Caenorhabditis elegans coh-1 COHesin family

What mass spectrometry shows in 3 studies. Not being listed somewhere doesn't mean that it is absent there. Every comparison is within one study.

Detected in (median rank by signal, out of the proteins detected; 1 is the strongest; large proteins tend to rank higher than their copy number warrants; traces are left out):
* whole organism; rank 3600 of 5300 (1 study)

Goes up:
* ufd-3 mutant vs wild type, in whole Caenorhabditis elegans worms: 2.2x (n=3)

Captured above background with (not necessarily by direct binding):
* Hsp16.2 pull-down vs pre-immune serum control, at 20 °C, in antiserum co-immunoprecipitations from lysate of mixed-stage Caenorhabditis elegans worms: 2.5x (n=3)